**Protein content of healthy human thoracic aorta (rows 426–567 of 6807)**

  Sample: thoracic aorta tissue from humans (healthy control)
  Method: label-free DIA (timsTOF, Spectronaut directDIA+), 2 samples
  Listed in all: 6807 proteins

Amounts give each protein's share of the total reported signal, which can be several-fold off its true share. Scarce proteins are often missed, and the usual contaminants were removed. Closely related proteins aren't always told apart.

rank	gene	protein name	share (%)	seen in
426	ALDH1A1	Aldehyde dehydrogenase 1A1	0.036	2/2
427	RPS20	Small ribosomal subunit protein uS10	0.035	2/2
428	A1BG	Alpha-1B-glycoprotein	0.035	2/2
429	FBLN2	Fibulin-2	0.035	2/2
430	CNN2	Calponin-2	0.035	2/2
431	EEF1G	Elongation factor 1-gamma	0.035	2/2
432	MTARC1	Mitochondrial amidoxime-reducing component 1	0.035	2/2
433	ANG	Angiogenin	0.035	2/2
434	RPS15A	Small ribosomal subunit protein uS8	0.034	2/2
435	RPS3A	Small ribosomal subunit protein eS1	0.034	2/2
436	AKR1C1	Aldo-keto reductase family 1 member C1	0.034	2/2
437	ETFB	Electron transfer flavoprotein subunit beta	0.034	2/2
438	RPS9	Small ribosomal subunit protein uS4	0.034	2/2
439	DLST	Dihydrolipoyllysine-residue succinyltransferase component of 2-oxoglutarate dehydrogenase complex, mitochondrial	0.034	2/2
440	H2BC12	Histone H2B type 1-K	0.034	2/2
441	PCBP1	Poly(rC)-binding protein 1	0.034	2/2
442	ASPH	Aspartyl/asparaginyl beta-hydroxylase	0.033	2/2
443	FOLR2	Folate receptor beta	0.033	2/2
444	GLUD1	Glutamate dehydrogenase 1, mitochondrial	0.033	2/2
445	SSBP1	Single-stranded DNA-binding protein, mitochondrial	0.033	2/2
446	C4A	Complement C4-A	0.033	2/2
447	GSTO1	Glutathione S-transferase omega-1	0.033	2/2
448	ARL6IP5	PRA1 family protein 3	0.033	2/2
449	RPS25	Small ribosomal subunit protein eS25	0.033	2/2
450	RPS8	Small ribosomal subunit protein eS8	0.033	2/2
451	RPL7	Large ribosomal subunit protein uL30	0.032	2/2
452	OGDH	2-oxoglutarate dehydrogenase complex component E1	0.032	2/2
453	SYNPO2	Synaptopodin-2	0.032	2/2
454	SDHB	Succinate dehydrogenase [ubiquinone] iron-sulfur subunit, mitochondrial	0.032	2/2
455	RPL10A	Large ribosomal subunit protein uL1	0.032	2/2
456	PLEC	Plectin	0.032	2/2
457	PHB1	Prohibitin 1	0.032	2/2
458	SURF4	Surfeit locus protein 4	0.032	2/2
459	MYO1D	Unconventional myosin-Id	0.032	2/2
460	RPS2	Small ribosomal subunit protein uS5	0.032	2/2
461	SERPINF2	Alpha-2-antiplasmin	0.032	2/2
462	A0A1W2PNV4	Actin-related protein 2/3 complex subunit 1A	0.031	2/2
463	ACADM	Medium-chain specific acyl-CoA dehydrogenase, mitochondrial	0.031	2/2
464	LRP1	Prolow-density lipoprotein receptor-related protein 1	0.031	2/2
465	CFL2	Cofilin-2	0.031	2/2
466	NCL	Nucleolin	0.031	2/2
467	KCTD12	BTB/POZ domain-containing protein KCTD12	0.031	2/2
468	CILP	Cartilage intermediate layer protein 1	0.031	2/2
469	ORM2	Alpha-1-acid glycoprotein 2	0.031	2/2
470	UBA1	Ubiquitin-like modifier-activating enzyme 1	0.031	2/2
471	TALDO1	Transaldolase	0.031	2/2
472	RPL13	Large ribosomal subunit protein eL13	0.03	2/2
473	SLC20A2	Sodium-dependent phosphate transporter 2	0.03	2/2
474	GPX4	Phospholipid hydroperoxide glutathione peroxidase GPX4	0.03	2/2
475	LDB3	LIM domain-binding protein 3	0.03	2/2
476	SEPTIN11	Septin-11	0.03	2/2
477	ATP1B3	Sodium/potassium-transporting ATPase subunit beta-3	0.03	2/2
478	ATP2A2	Sarcoplasmic/endoplasmic reticulum calcium ATPase 2	0.03	2/2
479	RPL5	Large ribosomal subunit protein uL18	0.03	2/2
480	LBP	Lipopolysaccharide-binding protein	0.03	2/2
481	HNRNPA3	Heterogeneous nuclear ribonucleoprotein A3	0.03	2/2
482	ST13	Hsc70-interacting protein	0.03	2/2
483	GPD1	Glycerol-3-phosphate dehydrogenase [NAD(+)], cytoplasmic	0.03	2/2
484	ATP2B4	Plasma membrane calcium-transporting ATPase 4	0.03	2/2
485	THBS1	Thrombospondin-1	0.03	2/2
486	BLVRB	Flavin reductase (NADPH)	0.029	2/2
487	ASAH1	Acid ceramidase	0.029	2/2
488	MAOB	Amine oxidase [flavin-containing] B	0.029	2/2
489	DDOST	Dolichyl-diphosphooligosaccharide--protein glycosyltransferase 48 kDa subunit	0.029	2/2
490	DYNC1H1	Cytoplasmic dynein 1 heavy chain 1	0.029	2/2
491	SGCD	Delta-sarcoglycan	0.029	2/2
492	VPS35	Vacuolar protein sorting-associated protein 35	0.029	2/2
493	RPL23A	Large ribosomal subunit protein uL23	0.029	2/2
494	PCBP2	Poly(rC)-binding protein 2	0.029	2/2
495	HK1	Hexokinase-1	0.029	2/2
496	EHD4	EH domain-containing protein 4	0.029	2/2
497	RPL22	Large ribosomal subunit protein eL22	0.029	2/2
498	ACADS	Short-chain specific acyl-CoA dehydrogenase, mitochondrial	0.028	2/2
499	RPS18	Small ribosomal subunit protein uS13	0.028	2/2
500	F9	Coagulation factor IX	0.028	2/2
501	FBLIM1	Filamin-binding LIM protein 1	0.028	2/2
502	SDHA	Succinate dehydrogenase [ubiquinone] flavoprotein subunit, mitochondrial	0.028	2/2
503	GYG1	Glycogenin-1	0.028	2/2
504	PPP1CB	Serine/threonine-protein phosphatase	0.028	2/2
505	ESYT1	Extended synaptotagmin-1	0.028	2/2
506	AK1	Adenylate kinase isoenzyme 1	0.028	2/2
507	CSPG4	Chondroitin sulfate proteoglycan 4	0.028	2/2
508	YWHAB	14-3-3 protein beta/alpha	0.028	2/2
509	CAPZA1	F-actin-capping protein subunit alpha-1	0.028	2/2
510	PDHB	Pyruvate dehydrogenase E1 component subunit beta, mitochondrial	0.028	2/2
511	HNRNPA1	Heterogeneous nuclear ribonucleoprotein A1	0.028	2/2
512	RPS5	Small ribosomal subunit protein uS7	0.028	2/2
513	SUCLG1	Succinate--CoA ligase [ADP/GDP-forming] subunit alpha, mitochondrial	0.028	2/2
514	RPN2	Dolichyl-diphosphooligosaccharide--protein glycosyltransferase subunit 2	0.028	2/2
515	VKORC1	Vitamin K epoxide reductase complex subunit 1	0.028	2/2
516	RPL27A	Large ribosomal subunit protein uL15	0.028	2/2
517	CTSG	Cathepsin G	0.027	2/2
518	TUFM	Elongation factor Tu, mitochondrial	0.027	2/2
519	SMTN	Smoothelin	0.027	2/2
520	ATL3	Atlastin-3	0.027	2/2
521	PLIN4	Perilipin-4	0.027	2/2
522	CORO1C	Coronin-1C	0.027	2/2
523	ACTR1A	Alpha-centractin	0.027	2/2
524	PRKCSH	Glucosidase 2 subunit beta	0.027	2/2
525	SND1	Staphylococcal nuclease domain-containing protein 1	0.027	2/2
526	LTBP4	Latent-transforming growth factor beta-binding protein 4	0.027	2/2
527	RPN1	Dolichyl-diphosphooligosaccharide--protein glycosyltransferase subunit 1	0.027	2/2
528	PSMA1	Proteasome subunit alpha type-1	0.027	2/2
529	CCT3	T-complex protein 1 subunit gamma	0.027	2/2
530	CCT4	T-complex protein 1 subunit delta	0.027	2/2
531	CAPN1	Calpain-1 catalytic subunit	0.026	2/2
532	PRKG1	cGMP-dependent protein kinase 1	0.026	2/2
533	RAB2A	Ras-related protein Rab-2A	0.026	2/2
534	ITGAV	Integrin alpha-V	0.026	2/2
535	EFEMP2	EGF-containing fibulin-like extracellular matrix protein 2	0.026	2/2
536	RPL4	Large ribosomal subunit protein uL4	0.026	2/2
537	PCK1	Phosphoenolpyruvate carboxykinase, cytosolic [GTP]	0.026	1/2
538	DAD1	Dolichyl-diphosphooligosaccharide--protein glycosyltransferase subunit DAD1	0.026	2/2
539	ITGA8	Integrin alpha-8	0.026	2/2
540	RPS13	Small ribosomal subunit protein uS15	0.026	2/2
541	CCT2	T-complex protein 1 subunit beta	0.026	2/2
542	NPM1	Nucleophosmin	0.026	2/2
543	ATP5F1E	ATP synthase F(1) complex subunit epsilon, mitochondrial	0.026	2/2
544	CACNA2D1	Voltage-dependent calcium channel subunit alpha-2/delta-1	0.026	2/2
545	UGP2	UTP--glucose-1-phosphate uridylyltransferase	0.026	2/2
546	PSME1	Proteasome activator complex subunit 1	0.026	2/2
547	CRP	C-reactive protein	0.026	2/2
548	CAV2	Caveolin-2	0.026	2/2
549	RAB14	Ras-related protein Rab-14	0.025	2/2
550	TPSAB1	Tryptase alpha/beta-1	0.025	2/2
551	SCARB2	Lysosome membrane protein 2	0.025	2/2
552	TCP1	T-complex protein 1 subunit alpha	0.025	2/2
553	ITIH4	Inter-alpha-trypsin inhibitor heavy chain H4	0.025	2/2
554	SUSD2	Sushi domain-containing protein 2	0.025	2/2
555	OXCT1	Succinyl-CoA:3-ketoacid coenzyme A transferase 1, mitochondrial	0.025	2/2
556	RPS19	Small ribosomal subunit protein eS19	0.025	2/2
557	RPL27	Large ribosomal subunit protein eL27	0.025	2/2
558	GNAI3	Guanine nucleotide-binding protein G(i) subunit alpha-3	0.025	2/2
559	GNA11	Guanine nucleotide-binding protein subunit alpha-11	0.025	2/2
560	STEAP4	Metalloreductase STEAP4	0.025	2/2
561	PDIA4	Protein disulfide-isomerase A4	0.025	2/2
562	MGP	Matrix Gla protein	0.025	2/2
563	IGKV4-1	Immunoglobulin kappa variable 4-1	0.025	2/2
564	MAPK1	Mitogen-activated protein kinase 1	0.025	2/2
565	CCT6A	T-complex protein 1 subunit zeta	0.025	2/2
566	DLD	Dihydrolipoyl dehydrogenase, mitochondrial	0.025	2/2
567	FRZB	Secreted frizzled-related protein 3	0.025	2/2